Prominin 2 (PROM2) in Sus scrofa [F1SU61]

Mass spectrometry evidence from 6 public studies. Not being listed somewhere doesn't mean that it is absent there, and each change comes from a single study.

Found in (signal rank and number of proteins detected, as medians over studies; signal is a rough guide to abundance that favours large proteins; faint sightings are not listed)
- pancreatic ductal organoids: rank 1500 of 8300 (1 study)
- anterior pituitary cells: rank 3600 of 6400 (1 study)

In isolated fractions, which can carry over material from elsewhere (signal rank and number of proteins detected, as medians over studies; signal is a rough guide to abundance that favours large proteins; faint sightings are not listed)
- seminal plasma, extracellular vesicles: rank 69 of 1500 (4 studies, 25 to 200)